ITSN1 Intersectin 1 in Macaca fascicularis

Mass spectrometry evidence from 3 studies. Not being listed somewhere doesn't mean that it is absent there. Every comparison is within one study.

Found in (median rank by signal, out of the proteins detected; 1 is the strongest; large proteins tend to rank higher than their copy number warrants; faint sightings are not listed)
• cerebral cortex	#830 of 5300 (1 study)
• spinal cord	#1300 of 5200 (1 study)
• liver	#2000 of 4300 (1 study)

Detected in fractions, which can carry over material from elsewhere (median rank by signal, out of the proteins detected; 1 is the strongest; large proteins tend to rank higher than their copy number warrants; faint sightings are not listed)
• cerebral cortex, synaptosomes	#1400 of 7900 (1 study)